Title: Liver proteome of male C57BL/6J mice given a control AAV8 shRNA (rows 1–219 of 7908)

Adult male C57BL/6J mice were injected in the tail vein with an AAV8 vector carrying a scrambled, non-targeting short hairpin RNA. AAV8 mainly transduces hepatocytes. Whole livers were collected two weeks later on a chow diet. These animals are the controls for a liver knockdown of Lrrc58.

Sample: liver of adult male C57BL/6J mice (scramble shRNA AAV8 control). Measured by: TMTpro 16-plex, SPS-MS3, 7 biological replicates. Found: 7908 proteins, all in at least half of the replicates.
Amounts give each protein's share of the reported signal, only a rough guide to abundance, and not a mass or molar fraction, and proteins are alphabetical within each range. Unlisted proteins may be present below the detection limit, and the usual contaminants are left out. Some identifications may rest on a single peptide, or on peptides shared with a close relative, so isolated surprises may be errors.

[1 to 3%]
{"Gene": "Cps1", "Protein": "Carbamoyl-phosphate synthase [ammonia], mitochondrial"}

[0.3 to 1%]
{"Gene name": "Aldh1l1", "Name": "Cytosolic 10-formyltetrahydrofolate dehydrogenase"}
{"Gene name": "Hba-a1", "Name": "Alpha globin 1"}
{"Gene name": "Scp2", "Name": "Sterol carrier protein 2"}

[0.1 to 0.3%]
{"Gene name": "Aars1", "Protein": "Alanine--tRNA ligase, cytoplasmic"}
{"Gene name": "Aass", "Protein": "Alpha-aminoadipic semialdehyde synthase, mitochondrial"}
{"Gene name": "Acaa2", "Protein": "3-ketoacyl-CoA thiolase, mitochondrial"}
{"Gene name": "Acadvl", "Protein": "Very long-chain specific acyl-CoA dehydrogenase, mitochondrial"}
{"Gene name": "Acat1", "Protein": "Acetyl-CoA acetyltransferase, mitochondrial"}
{"Gene name": "Acly", "Protein": "ATP-citrate synthase"}
{"Gene name": "Aco1", "Protein": "Cytoplasmic aconitate hydratase"}
{"Gene name": "Aco2", "Protein": "Aconitate hydratase, mitochondrial"}
{"Gene name": "Acox1", "Protein": "Peroxisomal acyl-coenzyme A oxidase 1"}
{"Gene name": "Acsl1", "Protein": "Long-chain-fatty-acid--CoA ligase 1"}
{"Gene name": "Acta2", "Protein": "Actin, aortic smooth muscle"}
{"Gene name": "Actn4", "Protein": "Alpha-actinin-4"}
{"Gene name": "Adh1", "Protein": "Alcohol dehydrogenase 1"}
{"Gene name": "Adk", "Protein": "Adenosine kinase"}
{"Gene name": "Agl", "Protein": "Amylo-1,6-glucosidase, 4-alpha-glucanotransferase"}
{"Gene name": "Ahcy", "Protein": "Adenosylhomocysteinase"}
{"Gene name": "Ahnak", "Protein": "AHNAK nucleoprotein (desmoyokin)"}
{"Gene name": "Akr1c6", "Protein": "Estradiol 17 beta-dehydrogenase 5"}
{"Gene name": "Alb", "Protein": "Albumin"}
{"Gene name": "Aldh1a7", "Protein": "Aldehyde dehydrogenase, cytosolic 1"}
{"Gene name": "Aldh2", "Protein": "Aldehyde dehydrogenase, mitochondrial"}
{"Gene name": "Aldh6a1", "Protein": "Methylmalonate-semialdehyde/malonate-semialdehyde dehydrogenase [acylating], mitochondrial"}
{"Gene name": "Aldob", "Protein": "Fructose-bisphosphate aldolase B"}
{"Gene name": "Aox3", "Protein": "Aldehyde oxidase 3"}
{"Gene name": "Apob", "Protein": "Apolipoprotein B-100"}
{"Gene name": "Arg1", "Protein": "Arginase-1"}
{"Gene name": "Asl", "Protein": "Argininosuccinate lyase"}
{"Gene name": "Ass1", "Protein": "Argininosuccinate synthase"}
{"Gene name": "Atp1a1", "Protein": "Sodium/potassium-transporting ATPase subunit alpha-1"}
{"Gene name": "Atp5f1a", "Protein": "ATP synthase F(1) complex subunit alpha, mitochondrial"}
{"Gene name": "Atp5f1b", "Protein": "ATP synthase F(1) complex catalytic subunit beta, mitochondrial"}
{"Gene name": "Bhmt", "Protein": "Betaine--homocysteine S-methyltransferase 1"}
{"Gene name": "C3", "Protein": "Complement C3"}
{"Gene name": "Ca3", "Protein": "Carbonic anhydrase 3"}
{"Gene name": "Calr", "Protein": "Calreticulin"}
{"Gene name": "Cat", "Protein": "Catalase"}
{"Gene name": "Cltc", "Protein": "Clathrin heavy chain 1"}
{"Gene name": "Cyp2f2", "Protein": "Cytochrome P450 2F2"}
{"Gene name": "Cyp3a11", "Protein": "Cytochrome P450 3A11"}
{"Gene name": "Dmgdh", "Protein": "Dimethylglycine dehydrogenase, mitochondrial"}
{"Gene name": "Dync1h1", "Protein": "Cytoplasmic dynein 1 heavy chain 1"}
{"Gene name": "Eef1a1", "Protein": "Elongation factor 1-alpha 1"}
{"Gene name": "Eef2", "Protein": "Elongation factor 2"}
{"Gene name": "Ehhadh", "Protein": "Peroxisomal bifunctional enzyme"}
{"Gene name": "Eif3a", "Protein": "Eukaryotic translation initiation factor 3 subunit A"}
{"Gene name": "Eno1", "Protein": "Alpha-enolase"}
{"Gene name": "Ephx2", "Protein": "Bifunctional epoxide hydrolase 2"}
{"Gene name": "Eprs1", "Protein": "Bifunctional glutamate/proline--tRNA ligase"}
{"Gene name": "Fabp1", "Protein": "Fatty acid-binding protein, liver"}
{"Gene name": "Fasn", "Protein": "Fatty acid synthase"}
{"Gene name": "Fbp1", "Protein": "Fructose-1,6-bisphosphatase 1"}
{"Gene name": "Flnb", "Protein": "Filamin-B"}
{"Gene name": "Fmo5", "Protein": "Flavin-containing monooxygenase 5"}
{"Gene name": "Ftcd", "Protein": "Formimidoyltransferase-cyclodeaminase"}
{"Gene name": "Gapdh", "Protein": "Glyceraldehyde-3-phosphate dehydrogenase"}
{"Gene name": "Gcn1", "Protein": "Stalled ribosome sensor GCN1"}
{"Gene name": "Glud1", "Protein": "Glutamate dehydrogenase 1, mitochondrial"}
{"Gene name": "Got2", "Protein": "Aspartate aminotransferase, mitochondrial"}
{"Gene name": "Gpd1", "Protein": "Glycerol-3-phosphate dehydrogenase [NAD(+)], cytoplasmic"}
{"Gene name": "Gstp2", "Protein": "Glutathione S-transferase P 2"}
{"Gene name": "Hadha", "Protein": "Trifunctional enzyme subunit alpha, mitochondrial"}
{"Gene name": "Hbb-b2", "Protein": "Hemoglobin subunit beta-2"}
{"Gene name": "Hbb-bs", "Protein": "Beta-globin"}
{"Gene name": "Hdlbp", "Protein": "Vigilin"}
{"Gene name": "Hmgcs2", "Protein": "Hydroxymethylglutaryl-CoA synthase, mitochondrial"}
{"Gene name": "Hpd", "Protein": "4-hydroxyphenylpyruvate dioxygenase"}
{"Gene name": "Hsp90aa1", "Protein": "Heat shock protein HSP 90-alpha"}
{"Gene name": "Hsp90b1", "Protein": "Endoplasmin"}
{"Gene name": "Hspa5", "Protein": "Endoplasmic reticulum chaperone BiP"}
{"Gene name": "Hspa8", "Protein": "Heat shock cognate 71 kDa protein"}
{"Gene name": "Hspa9", "Protein": "Stress-70 protein, mitochondrial"}
{"Gene name": "Hspd1", "Protein": "60 kDa heat shock protein, mitochondrial"}
{"Gene name": "Idh1", "Protein": "Isocitrate dehydrogenase [NADP] cytoplasmic"}
{"Gene name": "Iqgap2", "Protein": "Ras GTPase-activating-like protein IQGAP2"}
{"Gene name": "Krt18", "Protein": "Keratin, type I cytoskeletal 18"}
{"Gene name": "Lrp1", "Protein": "Prolow-density lipoprotein receptor-related protein 1"}
{"Gene name": "Lrpprc", "Protein": "Leucine-rich PPR motif-containing protein, mitochondrial"}
{"Gene name": "Mdh1", "Protein": "Malate dehydrogenase, cytoplasmic"}
{"Gene name": "Mthfd1", "Protein": "C-1-tetrahydrofolate synthase, cytoplasmic"}
{"Gene name": "Mttp", "Protein": "Microsomal triglyceride transfer protein large subunit"}
{"Gene name": "Mug1", "Protein": "Murinoglobulin-1"}
{"Gene name": "Mup17", "Protein": "Major urinary protein 17"}
{"Gene name": "Myh9", "Protein": "Myosin-9"}
{"Gene name": "Otc", "Protein": "Ornithine transcarbamylase, mitochondrial"}
{"Gene name": "P4hb", "Protein": "Protein disulfide-isomerase"}
{"Gene name": "Pc", "Protein": "Pyruvate carboxylase, mitochondrial"}
{"Gene name": "Pck1", "Protein": "Phosphoenolpyruvate carboxykinase, cytosolic [GTP]"}
{"Gene name": "Pdia3", "Protein": "Protein disulfide-isomerase A3"}
{"Gene name": "Pdia4", "Protein": "Protein disulfide-isomerase A4"}
{"Gene name": "Pgk1", "Protein": "Phosphoglycerate kinase 1"}
{"Gene name": "Plec", "Protein": "Plectin"}
{"Gene name": "Prdx1", "Protein": "Peroxiredoxin-1"}
{"Gene name": "Pygl", "Protein": "Glycogen phosphorylase, liver form"}
{"Gene name": "Pzp", "Protein": "Pregnancy zone protein"}
{"Gene name": "Rida", "Protein": "2-iminobutanoate/2-iminopropanoate deaminase"}
{"Gene name": "Rrbp1", "Protein": "Ribosome-binding protein 1"}
{"Gene name": "Sardh", "Protein": "Sarcosine dehydrogenase, mitochondrial"}
{"Gene name": "Selenbp1", "Protein": "Methanethiol oxidase"}
{"Gene name": "Slc25a13", "Protein": "Electrogenic aspartate/glutamate antiporter SLC25A13, mitochondrial"}
{"Gene name": "Sord", "Protein": "Sorbitol dehydrogenase"}
{"Gene name": "Sptan1", "Protein": "Spectrin alpha chain, non-erythrocytic 1"}
{"Gene name": "Sptbn1", "Protein": "Spectrin beta chain, non-erythrocytic 1"}
{"Gene name": "Tln1", "Protein": "Talin-1"}
{"Gene name": "Uox", "Protein": "Uricase"}
{"Gene name": "Uroc1", "Protein": "Urocanate hydratase"}
{"Gene name": "Vcl", "Protein": "Vinculin"}
{"Gene name": "Vcp", "Protein": "Transitional endoplasmic reticulum ATPase"}
{"Gene name": "Vwa8", "Protein": "von Willebrand factor A domain-containing protein 8"}

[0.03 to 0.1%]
{"Symbol": "Abcd3", "Protein": "ATP-binding cassette sub-family D member 3"}
{"Symbol": "Acaca", "Protein": "Acetyl-CoA carboxylase 1"}
{"Symbol": "Acsl5", "Protein": "Long-chain-fatty-acid--CoA ligase 5"}
{"Symbol": "Ak2", "Protein": "Adenylate kinase 2, mitochondrial"}
{"Symbol": "Aldh1a1", "Protein": "Aldehyde dehydrogenase 1A1"}
{"Symbol": "Aldh4a1", "Protein": "Delta-1-pyrroline-5-carboxylate dehydrogenase, mitochondrial"}
{"Symbol": "Aldh7a1", "Protein": "Alpha-aminoadipic semialdehyde dehydrogenase"}
{"Symbol": "Aldh8a1", "Protein": "2-aminomuconic semialdehyde dehydrogenase"}
{"Symbol": "Aldh9a1", "Protein": "4-trimethylaminobutyraldehyde dehydrogenase"}
{"Symbol": "Anxa6", "Protein": "Annexin A6"}
{"Symbol": "Aox1", "Protein": "Aldehyde oxidase 1"}
{"Symbol": "Ap2b1", "Protein": "AP-2 complex subunit beta"}
{"Symbol": "Atp2a2", "Protein": "Sarcoplasmic/endoplasmic reticulum calcium ATPase 2"}
{"Symbol": "Atp5f1c", "Protein": "ATP synthase F(1) complex subunit gamma, mitochondrial"}
{"Symbol": "Bdh1", "Protein": "D-beta-hydroxybutyrate dehydrogenase, mitochondrial"}
{"Symbol": "Bphl", "Protein": "Serine hydrolase BPHL"}
{"Symbol": "Cad", "Protein": "Multifunctional protein CAD"}
{"Symbol": "Cand1", "Protein": "Cullin-associated NEDD8-dissociated protein 1"}
{"Symbol": "Canx", "Protein": "Calnexin"}
{"Symbol": "Cct8", "Protein": "T-complex protein 1 subunit theta"}
{"Symbol": "Ces1d", "Protein": "Carboxylesterase 1D"}
{"Symbol": "Ces1f", "Protein": "Carboxylesterase 1F"}
{"Symbol": "Cobll1", "Protein": "Cordon-bleu protein-like 1"}
{"Symbol": "Copa", "Protein": "Coatomer subunit alpha"}
{"Symbol": "Cyp1a2", "Protein": "Cytochrome P450 1A2"}
{"Symbol": "Cyp27a1", "Protein": "Sterol 26-hydroxylase, mitochondrial"}
{"Symbol": "Cyp2a12", "Protein": "Cytochrome P450 2A12"}
{"Symbol": "Cyp2c50", "Protein": "Cytochrome P450 2C50"}
{"Symbol": "Cyp2d10", "Protein": "Cytochrome P450 2D10"}
{"Symbol": "Cyp7b1", "Protein": "Cytochrome P450 7B1"}
{"Symbol": "Dars1", "Protein": "Aspartate--tRNA ligase, cytoplasmic"}
{"Symbol": "Dld", "Protein": "Dihydrolipoyl dehydrogenase, mitochondrial"}
{"Symbol": "Dsp", "Protein": "Desmoplakin"}
{"Symbol": "Echs1", "Protein": "Enoyl-CoA hydratase, mitochondrial"}
{"Symbol": "Eea1", "Protein": "Early endosome antigen 1"}
{"Symbol": "Eef1g", "Protein": "Elongation factor 1-gamma"}
{"Symbol": "Ephx1", "Protein": "Epoxide hydrolase 1"}
{"Symbol": "Eppk1", "Protein": "Epiplakin"}
{"Symbol": "Etfa", "Protein": "Electron transfer flavoprotein subunit alpha, mitochondrial"}
{"Symbol": "Fah", "Protein": "Fumarylacetoacetase"}
{"Symbol": "Fh", "Protein": "Fumarate hydratase, mitochondrial"}
{"Symbol": "Fkbp4", "Protein": "Peptidyl-prolyl cis-trans isomerase FKBP4"}
{"Symbol": "Flna", "Protein": "Filamin-A"}
{"Symbol": "Fn1", "Protein": "Fibronectin"}
{"Symbol": "Ganab", "Protein": "Neutral alpha-glucosidase AB"}
{"Symbol": "Glul", "Protein": "Glutamine synthetase"}
{"Symbol": "Gnmt", "Protein": "Glycine N-methyltransferase"}
{"Symbol": "Golgb1", "Protein": "Golgi autoantigen, golgin subfamily b, macrogolgin 1"}
{"Symbol": "Gpi", "Protein": "Glucose-6-phosphate isomerase"}
{"Symbol": "Gsta3", "Protein": "Glutathione S-transferase A3"}
{"Symbol": "Gstm1", "Protein": "Glutathione S-transferase Mu 1"}
{"Symbol": "Gstz1", "Protein": "Maleylacetoacetate isomerase"}
{"Symbol": "Gulo", "Protein": "L-gulonolactone oxidase"}
{"Symbol": "Hadhb", "Protein": "Trifunctional enzyme subunit beta, mitochondrial"}
{"Symbol": "Hal", "Protein": "Histidine ammonia-lyase"}
{"Symbol": "Hbb-b1", "Protein": "Hemoglobin subunit beta-1"}
{"Symbol": "Hist1h2bp", "Protein": "Histone H2B type 1-P"}
{"Symbol": "Hsd17b4", "Protein": "Peroxisomal multifunctional enzyme type 2"}
{"Symbol": "Hsp90ab1", "Protein": "Heat shock protein HSP 90-beta"}
{"Symbol": "Hyou1", "Protein": "Hypoxia up-regulated protein 1"}
{"Symbol": "Immt", "Protein": "MICOS complex subunit Mic60"}
{"Symbol": "Krt8", "Protein": "Keratin, type II cytoskeletal 8"}
{"Symbol": "Lap3", "Protein": "Cytosol aminopeptidase"}
{"Symbol": "Ldha", "Protein": "L-lactate dehydrogenase A chain"}
{"Symbol": "Lonp1", "Protein": "Lon protease homolog, mitochondrial"}
{"Symbol": "Lta4h", "Protein": "Leukotriene A-4 hydrolase"}
{"Symbol": "Macf1", "Protein": "Microtubule-actin cross-linking factor 1, isoforms 1/2/3/4"}
{"Symbol": "Mdh2", "Protein": "Malate dehydrogenase, mitochondrial"}
{"Symbol": "Me1", "Protein": "NADP-dependent malic enzyme"}
{"Symbol": "Mia3", "Protein": "Transport and Golgi organization protein 1 homolog"}
{"Symbol": "Mtarc2", "Protein": "Mitochondrial amidoxime reducing component 2"}
{"Symbol": "Myh10", "Protein": "Myosin-10"}
{"Symbol": "Ncl", "Protein": "Nucleolin"}
{"Symbol": "Ndufs1", "Protein": "NADH-ubiquinone oxidoreductase 75 kDa subunit, mitochondrial"}
{"Symbol": "Ogdh", "Protein": "2-oxoglutarate dehydrogenase complex component E1"}
{"Symbol": "Pgm1", "Protein": "Phosphoglucomutase-1"}
{"Symbol": "Por", "Protein": "NADPH--cytochrome P450 reductase"}
{"Symbol": "Ppa1", "Protein": "Inorganic pyrophosphatase"}
{"Symbol": "Ppia", "Protein": "Peptidyl-prolyl cis-trans isomerase A"}
{"Symbol": "Prdx6", "Protein": "Peroxiredoxin"}
{"Symbol": "Ranbp2", "Protein": "E3 SUMO-protein ligase RanBP2"}
{"Symbol": "Rnf213", "Protein": "E3 ubiquitin-protein ligase RNF213"}
{"Symbol": "Rplp0", "Protein": "Large ribosomal subunit protein uL10"}
{"Symbol": "Rpn1", "Protein": "Dolichyl-diphosphooligosaccharide--protein glycosyltransferase subunit 1"}
{"Symbol": "Sdha", "Protein": "Succinate dehydrogenase [ubiquinone] flavoprotein subunit, mitochondrial"}
{"Symbol": "Serpina3k", "Protein": "Serine protease inhibitor A3K"}
{"Symbol": "Slc27a2", "Protein": "Long-chain fatty acid transport protein 2"}
{"Symbol": "Slc27a5", "Protein": "Long-chain fatty acid transport protein 5"}
{"Symbol": "Snd1", "Protein": "Staphylococcal nuclease domain-containing protein 1"}
{"Symbol": "Snrnp200", "Protein": "U5 small nuclear ribonucleoprotein 200 kDa helicase"}
{"Symbol": "Spta1", "Protein": "Spectrin alpha chain, erythrocytic 1"}
{"Symbol": "Sptbn2", "Protein": "Spectrin beta chain"}
{"Symbol": "Sucla2", "Protein": "Succinate--CoA ligase [ADP-forming] subunit beta, mitochondrial"}
{"Symbol": "Suclg1", "Protein": "Succinate--CoA ligase [ADP/GDP-forming] subunit alpha, mitochondrial"}
{"Symbol": "Sult2a8", "Protein": "Sulfotransferase 2A8"}
{"Symbol": "Tf", "Protein": "Serotransferrin"}
{"Symbol": "Tkfc", "Protein": "Triokinase/FMN cyclase"}
{"Symbol": "Tkt", "Protein": "Transketolase"}
{"Symbol": "Tpp2", "Protein": "Tripeptidyl-peptidase 2"}
{"Symbol": "Uba1", "Protein": "Ubiquitin-like modifier-activating enzyme 1"}
{"Symbol": "Ubr4", "Protein": "E3 ubiquitin-protein ligase UBR4"}
{"Symbol": "Ugdh", "Protein": "UDP-glucose 6-dehydrogenase"}
{"Symbol": "Uggt1", "Protein": "UDP-glucose:glycoprotein glucosyltransferase 1"}
{"Symbol": "Utrn", "Protein": "Utrophin"}
{"Symbol": "Vars1", "Protein": "Valine--tRNA ligase"}
{"Symbol": "Vdac1", "Protein": "Non-selective voltage-gated ion channel VDAC1"}
{"Symbol": "Vps13c", "Protein": "Intermembrane lipid transfer protein VPS13C"}

Urea-cycle enzymes rank high: carbamoyl-phosphate synthase 1 leads the list, and argininosuccinate synthase and ornithine transcarbamylase are also near the top. Methionine-cycle enzymes such as Bhmt and Ahcy also rank high. Alpha and beta globin come from blood in the tissue.